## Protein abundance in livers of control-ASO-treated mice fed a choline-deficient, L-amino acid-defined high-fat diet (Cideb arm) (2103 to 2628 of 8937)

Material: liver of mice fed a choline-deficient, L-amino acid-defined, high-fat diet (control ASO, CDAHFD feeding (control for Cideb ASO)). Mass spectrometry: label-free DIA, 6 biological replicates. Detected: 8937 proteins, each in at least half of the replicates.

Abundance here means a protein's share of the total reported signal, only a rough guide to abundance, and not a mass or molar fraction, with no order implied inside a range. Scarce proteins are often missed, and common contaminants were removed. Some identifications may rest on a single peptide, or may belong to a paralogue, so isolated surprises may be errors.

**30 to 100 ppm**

| gene | description |
| --- | --- |
| Abhd6 | Monoacylglycerol lipase ABHD6 |
| Acot8 | Acyl-coenzyme A thioesterase 8 |
| Atl2 | Atlastin-2 |
| Bcl2l13 | Bcl-2-like protein 13 |
| Cacybp | Calcyclin-binding protein |
| Csrp3 | Cysteine and glycine-rich protein 3 |
| Diaph1 | Protein diaphanous homolog 1 |
| Drap1 | Dr1-associated corepressor |
| Ear2 | Eosinophil cationic protein 2 |
| Eif2b4 | Translation initiation factor eIF2B subunit delta |
| Eif2s3y | Eukaryotic translation initiation factor 2 subunit 3, Y-linked |
| Ensa/Arpp19 | Alpha-endosulfine |
| F10 | Coagulation factor X |
| G6pdx/G6pd2 | Glucose-6-phosphate 1-dehydrogenase X |
| Ggct | Gamma-glutamylcyclotransferase |
| Herc4 | Probable E3 ubiquitin-protein ligase HERC4 |
| Hmgn5 | High mobility group nucleosome-binding domain-containing protein 5 |
| Lamtor3 | Ragulator complex protein LAMTOR3 |
| Lrrfip1 | Leucine-rich repeat flightless-interacting protein 1 |
| Mospd2 | Motile sperm domain-containing protein 2 |
| Mrpl50 | Large ribosomal subunit protein mL50 |
| Mrps22 | Small ribosomal subunit protein mS22 |
| Mrps27 | Small ribosomal subunit protein mS27 |
| Msmo1 | Methylsterol monooxygenase 1 |
| Naa10/Naa11 | N-alpha-acetyltransferase 10 |
| Nasp | Nuclear autoantigenic sperm protein |
| P2rx4 | P2X purinoceptor 4 |
| Palld | Palladin |
| Phkb | Phosphorylase b kinase regulatory subunit beta |
| Ppp4c | Serine/threonine-protein phosphatase 4 catalytic subunit |
| Pts | 6-pyruvoyl tetrahydrobiopterin synthase |
| Rbm47 | RNA-binding protein 47 |
| Sco2 | Protein SCO2 homolog, mitochondrial |
| Sec16a | Protein transport protein Sec16A |
| Serpind1 | Heparin cofactor 2 |
| Stx5 | Syntaxin-5 |
| Tbcb | Tubulin-folding cofactor B |
| Timm21 | Mitochondrial import inner membrane translocase subunit Tim21 |
| Uchl4/Uchl3 | Ubiquitin carboxyl-terminal hydrolase isozyme L4 |
| Vps26b | Vacuolar protein sorting-associated protein 26B |
| Yipf5 | Protein YIPF5 |

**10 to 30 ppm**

| gene name | name |
| --- | --- |
| Abcb10 | ATP-binding cassette sub-family B member 10, mitochondrial |
| Abcc3 | ATP-binding cassette sub-family C member 3 |
| Abcf2 | ATP-binding cassette sub-family F member 2 |
| Abcf3 | ATP-binding cassette sub-family F member 3 |
| Abhd12 | Lysophosphatidylserine lipase ABHD12 |
| Abi2/Abi1 | Abl interactor 2 |
| Abraxas2 | BRISC complex subunit Abraxas 2 |
| Acacb | Acetyl-CoA carboxylase 2 |
| Acbd3 | Golgi resident protein GCP60 |
| Acmsd | 2-amino-3-carboxymuconate-6-semialdehyde decarboxylase |
| Acot9 | Acyl-coenzyme A thioesterase 9, mitochondrial |
| Acp2 | Lysosomal acid phosphatase |
| Add1 | Alpha-adducin |
| Add3 | Gamma-adducin |
| Afg3l1 | Mitochondrial inner membrane m-AAA protease component AFG3L1 |
| Agfg2 | Arf-GAP domain and FG repeat-containing protein 2 |
| Agk | Acylglycerol kinase, mitochondrial |
| Aifm2 | Ferroptosis suppressor protein 1 |
| Aip | AH receptor-interacting protein |
| Akr1c20 | Akr1c20 protein |
| Akt1s1 | Proline-rich AKT1 substrate 1 |
| Akt2 | RAC-beta serine/threonine-protein kinase |
| Aldoc | Fructose-bisphosphate aldolase C |
| Alg3 | Dol-P-Man:Man(5)GlcNAc(2)-PP-Dol alpha-1,3-mannosyltransferase |
| Alg8 | Dolichyl pyrophosphate Glc1Man9GlcNAc2 alpha-1,3-glucosyltransferase |
| Amy2a5/Amy1 | Pancreatic alpha-amylase 2a5 |
| Anxa3 | Annexin A3 |
| Ap3d1 | AP-3 complex subunit delta-1 |
| Ap3m1 | AP-3 complex subunit mu-1 |
| Araf | Serine/threonine-protein kinase A-Raf |
| Arap1 | Arf-GAP with Rho-GAP domain, ANK repeat and PH domain-containing protein 1 |
| Arhgdib | Rho GDP-dissociation inhibitor 2 |
| Arhgef7 | Rho guanine nucleotide exchange factor 7 |
| Arl3 | ADP-ribosylation factor-like protein 3 |
| Armc1 | Armadillo repeat-containing protein 1 |
| Atg7 | Ubiquitin-like modifier-activating enzyme ATG7 |
| Atp5mj | ATP synthase F(0) complex subunit j, mitochondrial |
| Atp6v1c1 | V-type proton ATPase subunit C 1 |
| Atp6v1d | V-type proton ATPase subunit D |
| Atp6v1e1 | V-type proton ATPase subunit E 1 |
| Atp6v1f | V-type proton ATPase subunit F |
| Atpaf2 | ATP synthase mitochondrial F1 complex assembly factor 2 |
| Atxn10 | Ataxin-10 |
| Aup1 | Lipid droplet-regulating VLDL assembly factor AUP1 |
| Bag6 | Large proline-rich protein BAG6 |
| Bak1 | Bcl-2 homologous antagonist/killer |
| Basp1 | Brain acid soluble protein 1 |
| Bccip | BRCA2 and CDKN1A-interacting protein |
| Bid | BH3-interacting domain death agonist |
| Bin1 | Myc box-dependent-interacting protein 1 |
| Bnip1 | Vesicle transport protein SEC20 |
| Bola1 | BolA-like protein 1 |
| C6 | Complement component C6 |
| C8b | Complement component C8 beta chain |
| C9 | Complement component C9 |
| Cad | Multifunctional protein CAD |
| Calr4 | Calreticulin |
| Cask | Peripheral plasma membrane protein CASK |
| Cast | Calpastatin |
| Cbx3 | Chromobox protein homolog 3 |
| Ccar1 | Cell division cycle and apoptosis regulator protein 1 |
| Ccdc22 | Coiled-coil domain-containing protein 22 |
| Cd163 | Scavenger receptor cysteine-rich type 1 protein M130 |
| Cd2ap | CD2-associated protein |
| Cdc34/Ube2r2 | Ubiquitin-conjugating enzyme E2 R1 |
| Cdc5l | Cell division cycle 5-like protein |
| Cdipt | CDP-diacylglycerol--inositol 3-phosphatidyltransferase |
| Cdo1 | Cysteine dioxygenase type 1 |
| Cfi | Complement factor I |
| Cgn | Cingulin |
| Chd4 | Chromodomain-helicase-DNA-binding protein 4 |
| Cideb | Lipid transferase CIDEB |
| Clpb | Mitochondrial disaggregase |
| Coa3 | Cytochrome c oxidase assembly factor 3 homolog, mitochondrial |
| Cobll1 | Cordon-bleu protein-like 1 |
| Col4a2 | Collagen alpha-2(IV) chain |
| Commd10 | COMM domain-containing protein 10 |
| Commd3 | COMM domain-containing protein 3 |
| Coq3 | Ubiquinone biosynthesis O-methyltransferase, mitochondrial |
| Coro7 | Coronin-7 |
| Cpn1 | Carboxypeptidase N catalytic chain |
| Cpn2 | Carboxypeptidase N subunit 2 |
| Crat | Carnitine O-acetyltransferase |
| Crk | Adapter molecule crk |
| Cryl1 | Lambda-crystallin homolog |
| Cryzl1 | Quinone oxidoreductase-like protein 1 |
| Cryzl2 | Quinone oxidoreductase-like protein 2 |
| Cstf2 | Cleavage stimulation factor subunit 2 |
| Cul1 | Cullin-1 |
| Cul4a/Cul4b | Cullin-4A |
| Cul5 | Cullin-5 |
| Cyfip1 | Cytoplasmic FMR1-interacting protein 1 |
| Cyp4f13 | Cytochrome P450 CYP4F13 |
| Cyp4f15 | Cytochrome P450 CYP4F15 |
| Cyp7a1 | Cytochrome P450 7A1 |
| Dag1 | Dystroglycan 1 |
| Dcaf8 | DDB1- and CUL4-associated factor 8 |
| Dctn1 | Dynactin subunit 1 |
| Ddah2 | Putative hydrolase DDAH2 |
| Ddx19a | ATP-dependent RNA helicase DDX19A |
| Ddx42 | ATP-dependent RNA helicase DDX42 |
| Derl2 | Derlin-2 |
| Dhtkd1 | 2-oxoadipate dehydrogenase complex component E1 |
| Dis3l2 | DIS3-like exonuclease 2 |
| Dkc1 | H/ACA ribonucleoprotein complex subunit DKC1 |
| Dnajb12 | DnaJ homolog subfamily B member 12 |
| Dnajb6/Dnajb7 | DnaJ homolog subfamily B member 6 |
| Dpy19l1 | Protein C-mannosyl-transferase DPY19L1 |
| Drg2 | Developmentally-regulated GTP-binding protein 2 |
| Dsg2 | Desmoglein-2 |
| Dtymk | Thymidylate kinase |
| Dusp3 | Dual specificity protein phosphatase 3 |
| Dync1li2 | Cytoplasmic dynein 1 light intermediate chain 2 |
| Ece1 | Endothelin-converting enzyme 1 |
| Ecsit | Evolutionarily conserved signaling intermediate in Toll pathway, mitochondrial |
| Eea1 | Early endosome antigen 1 |
| Eef1e1 | Eukaryotic translation elongation factor 1 epsilon-1 |
| Efl1 | Elongation factor-like GTPase 1 |
| Ehd4 | EH domain-containing protein 4 |
| Eif2b2 | Translation initiation factor eIF2B subunit beta |
| Eif2b3 | Eukaryotic translation initiation factor 2B, subunit 3 |
| Eif4g3 | Eukaryotic translation initiation factor 4 gamma 3 |
| Emc8 | ER membrane protein complex subunit 8 |
| Eny2 | Transcription and mRNA export factor ENY2 |
| Epx | Eosinophil peroxidase |
| Erg28 | Ergosterol biosynthetic protein 28 homolog |
| Ergic3 | Endoplasmic reticulum-Golgi intermediate compartment protein 3 |
| Ermp1 | Endoplasmic reticulum metallopeptidase 1 |
| Esrp2 | Epithelial splicing regulatory protein 2 |
| Esyt1 | Extended synaptotagmin-1 |
| Etfrf1 | Electron transfer flavoprotein regulatory factor 1 |
| Etnk2 | Ethanolamine kinase 2 |
| F11r | Junctional adhesion molecule A |
| F5 | Coagulation factor V |
| Fam114a1 | Protein Noxp20 |
| Fam210b | Protein FAM210B, mitochondrial |
| Fam234a | Protein FAM234A |
| Fam3c | Protein FAM3C |
| Fam98c | Family with sequence similarity 98, member C |
| Farp1 | FERM, ARHGEF and pleckstrin domain-containing protein 1 |
| Fbxo22 | F-box only protein 22 |
| Fbxo6 | F-box only protein 6 |
| Fdft1 | Squalene synthase |
| Fhl1 | Four and a half LIM domains protein 1 |
| Fkbp8 | Peptidyl-prolyl cis-trans isomerase FKBP8 |
| Flii | Protein flightless-1 homolog |
| Flot1 | Flotillin-1 |
| Flot2 | Flotillin-2 |
| Fmo4 | Dimethylaniline monooxygenase [N-oxide-forming] 4 |
| Gadd45gip1 | Large ribosomal subunit protein mL64 |
| Gapvd1 | GTPase-activating protein and VPS9 domain-containing protein 1 |
| Gas2 | Growth arrest-specific protein 2 |
| Gbp2 | Guanylate-binding protein 2 |
| Gfpt1 | Glutamine--fructose-6-phosphate aminotransferase [isomerizing] 1 |
| Gga1 | ADP-ribosylation factor-binding protein GGA1 |
| Gid8 | Glucose-induced degradation protein 8 homolog |
| Glyr1 | Cytokine-like nuclear factor N-PAC |
| Gm4756 | Predicted gene 4756 |
| Gm4951 | Interferon-gamma-inducible GTPase Ifgga2 protein |
| Gmfb | Glia maturation factor beta |
| Gna13 | Guanine nucleotide-binding protein subunit alpha-13 |
| Golph3 | Golgi phosphoprotein 3 |
| Grb14 | Growth factor receptor-bound protein 14 |
| Grb2 | Growth factor receptor-bound protein 2 |
| Hacd2 | Very-long-chain (3R)-3-hydroxyacyl-CoA dehydratase 2 |
| Hdhd2 | Haloacid dehalogenase-like hydrolase domain-containing protein 2 |
| Hgs | Hepatocyte growth factor-regulated tyrosine kinase substrate |
| Hgsnat | Heparan-alpha-glucosaminide N-acetyltransferase |
| Hk1 | Hexokinase-1 |
| Hnrnpa0 | Heterogeneous nuclear ribonucleoprotein A0 |
| Hnrnpdl | Heterogeneous nuclear ribonucleoprotein D-like |
| Hnrnpul1 | Heterogeneous nuclear ribonucleoprotein U-like protein 1 |
| Hopx | Homeodomain-only protein |
| Hpcal1 | Hippocalcin-like protein 1 |
| Hspb1 | Heat shock protein beta-1 |
| Huwe1 | E3 ubiquitin-protein ligase HUWE1 |
| Idnk | Probable gluconokinase |
| Ifit1 | Antiviral innate immune response effector IFIT1 |
| Igf2r | Cation-independent mannose-6-phosphate receptor |
| Igfbp4 | Insulin-like growth factor-binding protein 4 |
| Ighg2b | Immunoglobulin heavy constant gamma 2B |
| Ighv1-31 | Immunoglobulin heavy variable 1-31 |
| Il1rap | Interleukin-1 receptor accessory protein |
| Impdh2 | Inosine-5'-monophosphate dehydrogenase 2 |
| Inpp1 | Inositol polyphosphate 1-phosphatase |
| Ist1 | IST1 homolog |
| Isyna1 | Inositol-3-phosphate synthase 1 |
| Itga5 | Integrin alpha-5 |
| Itsn1 | Intersectin-1 |
| Kif5b/Kif5a/Kif5c | Kinesin-1 heavy chain |
| Kng2 | HMW kininogen-II |
| Kpna3 | Importin subunit alpha-4 |
| L3hypdh | Trans-L-3-hydroxyproline dehydratase |
| Lars2 | Probable leucine--tRNA ligase, mitochondrial |
| Lcat | Phosphatidylcholine-sterol acyltransferase |
| Lclat1 | Lysocardiolipin acyltransferase 1 |
| Lin7c | Protein lin-7 homolog C |
| Lpin1 | Phosphatidate phosphatase LPIN1 |
| Lrp1b | Low-density lipoprotein receptor-related protein 1B |
| Lrrc57 | Leucine-rich repeat-containing protein 57 |
| Lsm2 | U6 snRNA-associated Sm-like protein LSm2 |
| Lsm4 | U6 snRNA-associated Sm-like protein LSm4 |
| Lsm6 | U6 snRNA-associated Sm-like protein LSm6 |
| Lsm8 | U6 snRNA-associated Sm-like protein LSm8 |
| Lss | Lanosterol synthase |
| Ltf | Lactotransferrin |
| Luc7l2/Luc7l | Putative RNA-binding protein Luc7-like 2 |
| Lyrm4 | LYR motif-containing protein 4 |
| Lzic | Protein LZIC |
| Maip1 | m-AAA protease-interacting protein 1, mitochondrial |
| Man2b2 | Epididymis-specific alpha-mannosidase |
| Map2k1 | Dual specificity mitogen-activated protein kinase kinase 1 |
| Map2k4 | Dual specificity mitogen-activated protein kinase kinase 4 |
| Map7 | Ensconsin |
| Mapk14 | Mitogen-activated protein kinase 14 |
| Marchf5 | E3 ubiquitin-protein ligase MARCHF5 |
| Marcksl1 | MARCKS-related protein |
| Masp1 | Mannan-binding lectin serine protease 1 |
| Mcm5 | DNA replication licensing factor MCM5 |
| Mcu | Calcium uniporter protein, mitochondrial |
| Mecp2 | Methyl-CpG-binding protein 2 |
| Metap2 | Methionine aminopeptidase 2 |
| Mgme1 | Mitochondrial genome maintenance exonuclease 1 |
| Miga2 | Mitoguardin 2 |
| Mmaa | Methylmalonic aciduria type A homolog, mitochondrial |
| Mocos | Molybdenum cofactor sulfurase |
| Mocs1 | Molybdenum cofactor biosynthesis protein 1 |
| Mocs2 | Molybdopterin synthase catalytic subunit |
| Mov10 | Putative helicase MOV-10 |
| Mrpl11 | Large ribosomal subunit protein uL11m |
| Mrpl13 | Large ribosomal subunit protein uL13m |
| Mrpl17 | Large ribosomal subunit protein bL17m |
| Mrpl2 | Large ribosomal subunit protein uL2m |
| Mrpl21 | Large ribosomal subunit protein bL21m |
| Mrpl22 | Large ribosomal subunit protein uL22m |
| Mrpl28 | Large ribosomal subunit protein bL28m |
| Mrpl34 | Large ribosomal subunit protein bL34m |
| Mrpl37 | Large ribosomal subunit protein mL37 |
| Mrpl47 | Large ribosomal subunit protein uL29m |
| Mrpl49 | Large ribosomal subunit protein mL49 |
| Mrpl58 | Large ribosomal subunit protein mL62 |
| Mrps11 | Small ribosomal subunit protein uS11m |
| Mrps15 | Small ribosomal subunit protein uS15m |
| Mrps17 | Small ribosomal subunit protein uS17m |
| Mrps25 | Small ribosomal subunit protein mS25 |
| Mrps26 | Small ribosomal subunit protein mS26 |
| Mrps30 | Large ribosomal subunit protein mL65 |
| Mrps31 | Small ribosomal subunit protein mS31 |
| Mrps5 | Small ribosomal subunit protein uS5m |
| Mrps7 | Small ribosomal subunit protein uS7m |
| Mt2 | Metallothionein-2 |
| Mtch1 | Mitochondrial carrier homolog 1 |
| Mthfsl | 5-formyltetrahydrofolate cyclo-ligase |
| Mtor | Serine/threonine-protein kinase mTOR |
| Mtpn | Myotrophin |
| Mup21 | Major urinary protein 21 |
| Myh10/Myh14 | Myosin-10 |
| Mylk | Myosin light chain kinase, smooth muscle |
| Myo6 | Unconventional myosin-VI |
| Myorg | Myogenesis-regulating glycosidase |
| Naa35 | N-alpha-acetyltransferase 35, NatC auxiliary subunit |
| Naa50 | N-alpha-acetyltransferase 50 |
| Nae1 | NEDD8-activating enzyme E1 regulatory subunit |
| Napg | Gamma-soluble NSF attachment protein |
| Napsa | Napsin-A |
| Ndufa1 | NADH dehydrogenase [ubiquinone] 1 alpha subcomplex subunit 1 |
| Ndufs5 | NADH dehydrogenase [ubiquinone] iron-sulfur protein 5 |
| Necap1 | Adaptin ear-binding coat-associated protein 1 |
| Nherf2 | Na(+)/H(+) exchange regulatory cofactor NHE-RF2 |
| Nhlrc2 | NHL repeat-containing protein 2 |
| Npl | N-acetylneuraminate lyase |
| Nploc4 | Nuclear protein localization protein 4 homolog |
| Nqo1 | NAD(P)H dehydrogenase [quinone] 1 |
| Nrdc | Nardilysin |
| Nsun2 | RNA cytosine C(5)-methyltransferase NSUN2 |
| Nt5c3a | Cytosolic 5'-nucleotidase 3A |
| Nudt2 | Bis(5'-nucleosyl)-tetraphosphatase [asymmetrical] |
| Nudt8 | Mitochondrial coenzyme A diphosphatase NUDT8 |
| Numb | Protein numb homolog |
| Numbl | Numb-like protein |
| Oas1a | 2'-5'-oligoadenylate synthase 1A |
| Odr4 | Protein odr-4 homolog |
| Oga | Protein O-GlcNAcase |
| Ogfr | Opioid growth factor receptor |
| Ogt | UDP-N-acetylglucosamine--peptide N-acetylglucosaminyltransferase 110 kDa subunit |
| Osbpl9 | Oxysterol-binding protein-related protein 9 |
| Ostf1 | Osteoclast-stimulating factor 1 |
| Oxa1l | Mitochondrial inner membrane protein OXA1L |
| Oxsr1 | Serine/threonine-protein kinase OSR1 |
| P06344 | H-2 class II histocompatibility antigen, A-U beta chain |
| Palmd | Palmdelphin |
| Parp1 | Poly [ADP-ribose] polymerase 1 |
| Pcdh1 | Protocadherin 1 |
| Pck2 | Phosphoenolpyruvate carboxykinase [GTP], mitochondrial |
| Pcnp | PEST proteolytic signal-containing nuclear protein |
| Pctp | Phosphatidylcholine transfer protein |
| Pdcd10 | Programmed cell death protein 10 |
| Pdxdc1 | Pyridoxal-dependent decarboxylase domain-containing protein 1 |
| Pef1 | Peflin |
| Pemt | Phosphatidylethanolamine N-methyltransferase |
| Pex1 | Peroxisomal ATPase PEX1 |
| Pex11b | Peroxisomal membrane protein 11B |
| Pex11g | Peroxisomal membrane protein 11C |
| Pex26 | Peroxisome assembly protein 26 |
| Pex3 | Peroxisomal biogenesis factor 3 |
| Pex5 | Peroxisomal targeting signal 1 receptor |
| Pfdn1 | Prefoldin subunit 1 |
| Pgam5 | Serine/threonine-protein phosphatase PGAM5, mitochondrial |
| Phf5a | PHD finger-like domain-containing protein 5A |
| Pi4ka | Phosphatidylinositol 4-kinase alpha |
| Pik3ap1 | Phosphoinositide 3-kinase adapter protein 1 |
| Pin1 | Peptidyl-prolyl cis-trans isomerase NIMA-interacting 1 |
| Plaa | Phospholipase A-2-activating protein |
| Pml | Protein PML |
| Pnkp | Bifunctional polynucleotide phosphatase/kinase |
| Pnpla8 | Calcium-independent phospholipase A2-gamma |
| Ppat | Amidophosphoribosyltransferase |
| Ppfibp2/Ppfibp1 | Liprin-beta-2 |
| Ppil1 | Peptidyl-prolyl cis-trans isomerase-like 1 |
| Ppox | Protoporphyrinogen oxidase |
| Ppp1cb | Serine/threonine-protein phosphatase PP1-beta catalytic subunit |
| Ppp2r2a | Serine/threonine-protein phosphatase 2A 55 kDa regulatory subunit B alpha isoform |
| Ppp3cb/Ppp3ca/Ppp3cc | Serine/threonine-protein phosphatase 2B catalytic subunit beta isoform |
| Ppt1 | Palmitoyl-protein thioesterase 1 |
| Ppt2 | Lysosomal thioesterase PPT2 |
| Prkaca | cAMP-dependent protein kinase catalytic subunit alpha |
| Prkag1 | 5'-AMP-activated protein kinase subunit gamma-1 |
| Prmt5 | Protein arginine N-methyltransferase 5 |
| Prpf31 | U4/U6 small nuclear ribonucleoprotein Prp31 |
| Prpf4 | U4/U6 small nuclear ribonucleoprotein Prp4 |
| Prpf40a | Pre-mRNA-processing factor 40 homolog A |
| Prpf6 | Pre-mRNA-processing factor 6 |
| Prss48/Tpsab1/Prss29/… | Serine protease 48 |
| Psip1 | PC4 and SFRS1-interacting protein |
| Psme3 | Proteasome activator complex subunit 3 |
| Psmf1 | Proteasome inhibitor PI31 subunit |
| Ptcd3 | Small ribosomal subunit protein mS39 |
| Ptges2 | Prostaglandin E synthase 2 |
| Ptpmt1 | Phosphatidylglycerophosphatase and protein-tyrosine phosphatase 1 |
| Puf60 | Poly(U)-binding-splicing factor PUF60 |
| Pusl1 | tRNA pseudouridine synthase-like 1 |
| Q8VE95 | UPF0598 protein C8orf82 homolog |
| Rab35 | Ras-related protein Rab-35 |
| Rabggta | Geranylgeranyl transferase type-2 subunit alpha |
| Rabggtb | Geranylgeranyl transferase type-2 subunit beta |
| Rabif | Guanine nucleotide exchange factor MSS4 |
| Rai14 | Ankycorbin |
| Ranbp2 | E3 SUMO-protein ligase RanBP2 |
| Rarres2 | Retinoic acid receptor responder protein 2 |
| Rbm25 | RNA-binding protein 25 |
| Rbms1 | RNA-binding motif, single-stranded-interacting protein 1 |
| Rbpms | RNA-binding protein with multiple splicing |
| Rbpms2 | RNA-binding protein with multiple splicing 2 |
| Rbx1 | E3 ubiquitin-protein ligase RBX1 |
| Rcc1 | Regulator of chromosome condensation |
| Rcc2 | Protein RCC2 |
| Rex1bd | Required for excision 1-B domain-containing protein |
| Rhot1 | Mitochondrial Rho GTPase 1 |
| Rpa1 | Replication protein A 70 kDa DNA-binding subunit |
| Rpe | Ribulose-phosphate 3-epimerase |
| Rpl11 | Large ribosomal subunit protein uL5 |
| Rsl1d1 | Ribosomal L1 domain-containing protein 1 |
| Rwdd1 | RWD domain-containing protein 1 |
| S100a11 | Protein S100-A11 |
| Saa4 | Serum amyloid A-4 protein |
| Sae1 | SUMO-activating enzyme subunit 1 |
| Sag/Arrb1 | S-arrestin |
| Sart3 | Spliceosome associated factor 3, U4/U6 recycling protein |
| Scyl2 | SCY1-like protein 2 |
| Sdhaf4 | Succinate dehydrogenase assembly factor 4, mitochondrial |
| Sec16b | Protein transport protein Sec16B |
| Sec23ip | SEC23-interacting protein |
| Sel1l | Protein sel-1 homolog 1 |
| Sepsecs | O-phosphoseryl-tRNA(Sec) selenium transferase |
| Serpina10 | Protein Z-dependent protease inhibitor |
| Serpina3m/Serpina3c | Serine protease inhibitor A3M |
| Serpinb9g | NK21B |
| Serpine2 | Glia-derived nexin |
| Serpinf1 | Pigment epithelium-derived factor |
| Setd3 | Actin-histidine N-methyltransferase |
| Sf3a2 | Splicing factor 3A subunit 2 |
| Sf3a3 | Splicing factor 3A subunit 3 |
| Sfxn5 | Sideroflexin-5 |
| Sh3bgrl2 | SH3 domain-binding glutamic acid-rich-like protein 2 |
| Sh3gl2/Sh3gl1 | Endophilin-A1 |
| Shfl | Shiftless antiviral inhibitor of ribosomal frameshifting protein homolog |
| Shtn1 | Shootin-1 |
| Siae | Sialate O-acetylesterase |
| Sigmar1 | Sigma non-opioid intracellular receptor 1 |
| Sil1 | Nucleotide exchange factor SIL1 |
| Sirt2 | NAD-dependent protein deacetylase sirtuin-2 |
| Sirt5 | NAD-dependent protein deacylase sirtuin-5, mitochondrial |
| Slc25a25 | Mitochondrial adenyl nucleotide antiporter SLC25A25 |
| Slc3a2 | Amino acid transporter heavy chain SLC3A2 |
| Slc6a13/Slc6a12 | Sodium- and chloride-dependent GABA transporter 2 |
| Slmap | Sarcolemmal membrane-associated protein |
| Smc1a | Structural maintenance of chromosomes protein 1A |
| Smu1 | WD40 repeat-containing protein SMU1 |
| Snap29 | Synaptosomal-associated protein 29 |
| Snf8 | Vacuolar-sorting protein SNF8 |
| Snrnp40 | U5 small nuclear ribonucleoprotein 40 kDa protein |
| Snrpa | U1 small nuclear ribonucleoprotein A |
| Snrpb2 | U2 small nuclear ribonucleoprotein B'' |
| Sntb2 | Beta-2-syntrophin |
| Snx3 | Sorting nexin-3 |
| Snx6 | Sorting nexin-6 |
| Snx9 | Sorting nexin-9 |
| Son | Protein SON |
| Sorbs1 | Sorbin and SH3 domain-containing protein 1 |
| Sp100 | Nuclear autoantigen Sp-100 |
| Sptb | Spectrin beta chain, erythrocytic |
| Sqle | Squalene monooxygenase |
| Srp19 | Signal recognition particle 19 kDa protein |
| Srr | Serine racemase |
| Srsf9 | Serine/arginine-rich splicing factor 9 |
| Ssrp1 | FACT complex subunit SSRP1 |
| Stab1 | Stabilin-1 |
| Stau1 | Double-stranded RNA-binding protein Staufen homolog 1 |
| Steap3 | Metalloreductase STEAP3 |
| Stim1 | Stromal interaction molecule 1 |
| Stk24 | Serine/threonine-protein kinase 24 |
| Stk38 | Serine/threonine-protein kinase 38 |
| Stx4 | Syntaxin-4 |
| Sugct | Succinyl-CoA:glutarate CoA-transferase |
| Synj1 | Synaptojanin-1 |
| Tango2 | Transport and Golgi organization 2 homolog |
| Taok3 | Serine/threonine-protein kinase TAO3 |
| Tap1 | Antigen peptide transporter 1 |
| Tars2 | Threonine--tRNA ligase, mitochondrial |
| Tbc1d15 | TBC1 domain family member 15 |
| Tcirg1 | V-type proton ATPase subunit a |
| Tex264 | Testis-expressed protein 264 homolog |
| Tfr2 | Transferrin receptor protein 2 |
| Tfrc | Transferrin receptor protein 1 |
| Thtpa | Thiamine-triphosphatase |
| Thumpd1 | THUMP domain-containing protein 1 |
| Tia1/Tial1 | Cytotoxic granule associated RNA binding protein TIA1 |
| Tln2 | Talin-2 |
| Tmbim6 | Bax inhibitor 1 |
| Tmem120a | Transmembrane protein 120A |
| Tmem14c | Transmembrane protein 14C |
| Tmem176b | Transmembrane protein 176B |
| Tmem205 | Transmembrane protein 205 |
| Tmem254 | Transmembrane protein 254 |
| Tmem43 | Transmembrane protein 43 |
| Tnks1bp1 | 182 kDa tankyrase-1-binding protein |
| Tns2 | Tensin-2 |
| Tom1 | Target of Myb1 membrane trafficking protein |
| Tomm34 | Mitochondrial import receptor subunit TOM34 |
| Tpd52 | Tumor protein D52 |
| Tpm3-rs7 | Tropomyosin 3, related sequence 7 |
| Trabd | TraB domain-containing protein |
| Trim25 | E3 ubiquitin/ISG15 ligase TRIM25 |
| Txndc15 | Thioredoxin domain-containing protein 15 |
| U2af1 | Splicing factor U2AF 35 kDa subunit |
| U2surp | U2 snRNP-associated SURP motif-containing protein |
| Uba3 | NEDD8-activating enzyme E1 catalytic subunit |
| Uba5 | Ubiquitin-like modifier-activating enzyme 5 |
| Ube2b | Ubiquitin-conjugating enzyme E2 B |
| Ube4a | Ubiquitin conjugation factor E4 A |
| Ubfd1 | Ubiquitin domain-containing protein UBFD1 |
| Ubr4 | E3 ubiquitin-protein ligase UBR4 |
| Uchl5 | Ubiquitin carboxyl-terminal hydrolase isozyme L5 |
| Upp1 | Uridine phosphorylase 1 |
| Upp2 | Uridine phosphorylase 2 |
| Uros | Uroporphyrinogen-III synthase |
| Usp10 | Ubiquitin carboxyl-terminal hydrolase 10 |
| Usp47 | Ubiquitin carboxyl-terminal hydrolase 47 |
| Utrn | Utrophin |
| Vbp1 | Prefoldin subunit 3 |
| Vnn3 | Vascular non-inflammatory molecule 3 |
| Vps36 | Vacuolar protein-sorting-associated protein 36 |
| Wasf2 | Actin-binding protein WASF2 |
| Wasl | Actin nucleation-promoting factor WASL |
| Xpnpep3 | Xaa-Pro aminopeptidase 3 |
| Xpo1 | Exportin-1 |
| Xpo7 | Exportin-7 |
| Yes1/Fyn/Src | Tyrosine-protein kinase Yes |
| Ykt6 | Synaptobrevin homolog YKT6 |
| Ythdf3/Ythdf1 | YTH domain-containing family protein 3 |
| Zc3h15 | Zinc finger CCCH domain-containing protein 15 |
| Zc3hav1 | Zinc finger CCCH-type antiviral protein 1 |
| Zfyve1 | Zinc finger FYVE domain-containing protein 1 |
| Zmpste24 | CAAX prenyl protease 1 homolog |
| Zyx | Zyxin |